# SDS3 Transcriptional regulatory protein SDS3 in Saccharomyces cerevisiae [P40505]

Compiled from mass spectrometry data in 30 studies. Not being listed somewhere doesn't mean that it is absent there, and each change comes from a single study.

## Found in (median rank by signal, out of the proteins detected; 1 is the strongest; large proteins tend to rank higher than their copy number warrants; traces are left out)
• cultured cells | rank 2300 of 3800 (25 studies, middle half 1800 to 2600)

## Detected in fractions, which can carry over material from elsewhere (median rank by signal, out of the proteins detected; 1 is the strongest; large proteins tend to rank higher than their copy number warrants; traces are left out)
• cultured cells, nucleus | rank 850 of 3400 (1 study)

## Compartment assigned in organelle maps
• nucleus | yeast cells

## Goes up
• prior heat shock vs no heat shock, 1 h glucose starvation, in haploid Saccharomyces cerevisiae cells grown in SCD medium: 1.6× (n=4)

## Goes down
• Zeocin vs untreated, in wild-type cells, in chromatin fraction of alpha-factor G1-arrested Saccharomyces cerevisiae cells: 1.4× (n=3)
• 8 mM DTT (2 h) vs untreated, in whole-cell homogenate of Saccharomyces cerevisiae (strain SSY122) cells grown in SCD medium: quantified only in untreated (n=3)

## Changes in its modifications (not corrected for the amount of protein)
• S166 phosphorylation (P40505): starvation vs exponential growth, in Saccharomyces cerevisiae BY4741 cells: 2.3× lower (n=2)
• S226 phosphorylation (P40505): nitrogen starvation vs exponential growth, wild type, in Saccharomyces cerevisiae wild-type cells grown in synthetic dextrose complete medium: 2.2× higher (n=6)
• S230 phosphorylation (P40505): nitrogen starvation vs exponential growth, wild type, in Saccharomyces cerevisiae wild-type cells grown in synthetic dextrose complete medium: 2.4× higher (n=6)